# NTAQ1 (Protein N-terminal glutamine amidohydrolase), Homo sapiens

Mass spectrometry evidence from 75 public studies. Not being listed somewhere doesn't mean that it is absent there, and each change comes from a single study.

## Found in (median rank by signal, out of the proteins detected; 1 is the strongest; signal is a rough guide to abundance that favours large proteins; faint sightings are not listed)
hESC-derived organoids: rank 3200 of 7200 (1 study)
colon cancer cells: rank 3100 of 6100 (1 study)
LPS141 cells: rank 3900 of 8200 (1 study)
A431 cells: rank 3900 of 7900 (1 study)
A549 cells: rank 4200 of 7900 (5 studies, 2600 to 5400)
SK-N-BE(2)-C cells: rank 3200 of 4700 (1 study)
myocardium: rank 3700 of 6000 (1 study)
SaOS-2 cells: rank 4000 of 7000 (1 study)
H460 cells: rank 3900 of 6500 (1 study)
U2OS cells: rank 4200 of 7600 (5 studies, 3600 to 6500)
NCI-H2030 cells: rank 4300 of 7900 (1 study)
SK-MEL-147 cells: rank 4400 of 8000 (1 study)
H1299 cells: rank 4400 of 7500 (2 studies, 3400 to 5300)
SK-MEL-2 cells: rank 4600 of 8000 (1 study)
NB1 cells: rank 4700 of 8300 (2 studies, 3500 to 6000)
T24 cells: rank 3900 of 5700 (1 study)
BT-549 cells: rank 4400 of 7000 (1 study)
NCI-H660 cells: rank 5100 of 9500 (1 study)
iPSC-derived cardiomyocytes: rank 4900 of 8600 (2 studies, 2400 to 7300)
MCF-7 cells: rank 4600 of 7400 (9 studies, middle half 4100 to 4700)
MDA-MB-231 cells: rank 5200 of 9500 (2 studies, 4000 to 6400)
Jurkat cells: rank 4800 of 7900 (2 studies, 4300 to 5200)
SK-N-BE(2) cells: rank 4700 of 7600 (1 study)
microglia: rank 4600 of 7200 (1 study)
induced pluripotent stem cells: rank 4700 of 7300 (1 study)
BLM cells: rank 4900 of 7700 (1 study)
HEK293 cells: rank 5600 of 10000 (2 studies, 4600 to 6600)
H441 cells: rank 4900 of 7600 (1 study)
umbilical vein endothelial cells: rank 4600 of 6700 (1 study)
HCT116 cells: rank 5400 of 8700 (3 studies, 4400 to 5500)
IMR-90 cells: rank 5200 of 7500 (1 study)
HMC3 cells: rank 5500 of 8200 (1 study)
SH-SY5Y cells: rank 6000 of 9400 (2 studies, 5600 to 6500)
HT-29 cells: rank 6000 of 9100 (3 studies, 5100 to 6300)
A375 cells: rank 6100 of 9000 (1 study)
HAP1 cells: rank 6200 of 9000 (2 studies, 5900 to 6500)
lymphoma cell lines: rank 6300 of 9100 (1 study)
Merkel cell carcinoma xenograft tumor (Homo sapiens with Mus musculus): rank 7500 of 11000 (1 study)
1321N1 cells: rank 7600 of 11000 (1 study)

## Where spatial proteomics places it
cytosol: U2OS cells, SGBS adipocytes

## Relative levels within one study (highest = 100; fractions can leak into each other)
SK-BR-3 cells 100, HCC1954 cells 85, MCF7 cells 77, LCC2 cells 76, down to HCC1187 cells 43
MOLT-13 cells 100, COG-LL-332h cells 98, RPMI-8402 cells 97, MOLT-17 cells 88, down to Kasumi-10 cells 32
MCF7 cells 100, LPS141 cells 84, A431 cells 80, NCI-H2030 cells 61, down to K562 cells 19

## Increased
embryoid body differentiation vs undifferentiated stem cells, in embryoid bodies differentiated from human HS980 embryonic stem cells vs human HS980 embryonic stem cells: 1.3-fold (n=3)
indisulam (24 h) vs DMSO, in human HCT116 cells: 2.2-fold (n=6)
day 2 vs day 0 of neuronal differentiation, in H9 human embryonic stem cells differentiating into induced neurons by NGN2 induction: 1.6-fold (n=2)
day 4 vs day 0 of neuronal differentiation, in H9 human embryonic stem cells differentiating into induced neurons by NGN2 induction: 1.6-fold (n=2)
day 6 vs day 0 of neuronal differentiation, in H9 human embryonic stem cells differentiating into induced neurons by NGN2 induction: 1.5-fold (n=2)
day 8 vs day 0 of neuronal differentiation, in H9 human embryonic stem cells differentiating into induced neurons by NGN2 induction: 1.4-fold (n=2); this study has 2 more such comparisons
iPSC 201B7 vs parental dermal fibroblasts, in human induced pluripotent stem cells 201B7 vs human dermal fibroblasts HDF1388 in culture: 2.2-fold (n=3)
10 nM R1881 vs ethanol vehicle, in human LNCaP cells grown in charcoal-stripped serum medium: 1.7-fold (n=3)
differentiated vs undifferentiated, wild type, in human SH-SY5Y neuroblastoma cells: 2-fold (n=3)
2% DMSO vs N2B27 medium without DMSO, in human naive pluripotent stem cells differentiated in 2D culture toward trophectoderm: 1.5-fold
1 nM R1881 for 28 h vs DMSO, in human VCaP prostate cancer cells after 2 days in hormone-deprived medium: 2.1-fold (n=3)

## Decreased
covalent PIN1 inhibitor CL41 vs DMSO, in cultured human cells: 1.4-fold (n=2)
chronic heat stress 39 °C for 1 day vs 37 °C, Hsp90α knockout, in human HEK293T cells: 1.9-fold (n=3)
acetaminophen vs DMSO vehicle, in human HepG2 hepatoma cells: 2.4-fold (n=3)
diclofenac vs DMSO vehicle, in human HepG2 hepatoma cells: 1.8-fold (n=3)
narciclasine (24 h) vs DMSO, in human HMC3 microglial cells: 2.2-fold (n=3)
Torin2 (24 h) vs DMSO, in human HMC3 microglial cells: 2.4-fold (n=3)
replicative senescent vs proliferative, both ATP-supplemented, in NP-40-insoluble fraction of human IMR90 lung fibroblasts: 1.5-fold (n=4)
replicative senescence vs proliferative cells, in human IMR90 lung fibroblasts: 1.6-fold (n=4)
day 60 vs day 5 of maturation, cTnC D65A mutant, in human iPSC-derived cardiomyocytes: 2.5-fold (n=3)
day 13 of differentiation vs day 0 iPSCs, in human Ff-I01 iPSCs differentiated into hepatocyte-like cells in 2D culture: 1.7-fold (n=3)
day 17 of differentiation vs day 0 iPSCs, in human Ff-I01 iPSCs differentiated into hepatocyte-like cells in 2D culture: 2.5-fold (n=2)
day 21 of differentiation vs day 0 iPSCs, in human Ff-I01 iPSCs differentiated into hepatocyte-like cells in 2D culture: 1.7-fold (n=3)
wheldone (1 µM, 24 h) vs DMSO, in human OV81.2 ovarian cancer cells: 1.7-fold (n=3)
day 18 vs day 0 of neuronal induction, 2D culture, in human ReNcell neural stem cells differentiated into neurons: 2.4-fold (n=2)
day 8 vs day 0 of neuronal induction, 3D culture, in human ReNcell neural stem cells differentiated into neurons: 1.9-fold (n=2)
doxycycline-induced EWSR1-FLI1 knockdown vs untreated, in human SK-ES-1 Ewing sarcoma cells with doxycycline-inducible EWSR1-FLI1 shRNA: 1.8-fold (n=3)
prostratin vs untreated, in human U937 promonocytic cells: 1.5-fold (n=3)
DON vs untreated, in human U937 promonocytic cells: 1.4-fold (n=3)
DON plus prostratin vs untreated, in human U937 promonocytic cells: 1.6-fold (n=3)
TBXT-inhibiting DARPin D4 vs control DARPin E3_5, both with non-targeting sgRNA, in human UM-Chor1 chordoma cells expressing Cas9: 1.8-fold (n=3)

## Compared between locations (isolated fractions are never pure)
nucleus vs cytosol, resting cells, in Homo sapiens CD4+ T cells: 1.8-fold lower (n=3)
membrane/organelle fraction vs cytosol, resting cells, in Homo sapiens CD4+ T cells: 2-fold lower (n=3)
type II vs type I fibers, before training, in Homo sapiens skeletal muscle: 5.3-fold lower (n=12)